== LOC123122708 – Uncharacterized protein in Triticum aestivum ==

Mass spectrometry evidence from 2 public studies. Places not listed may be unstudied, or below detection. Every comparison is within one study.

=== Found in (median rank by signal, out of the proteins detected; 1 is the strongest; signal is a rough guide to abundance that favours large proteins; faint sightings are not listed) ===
- root  rank 2300 of 6100 (1 study)
- leaf  rank 2700 of 4100 (1 study)

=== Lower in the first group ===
- leaves of hydroponically grown wheat seedlings (cultivar Leningradskaya 6) | drought (20% PEG-6000, 8 days) vs control | 1.4x (n=3)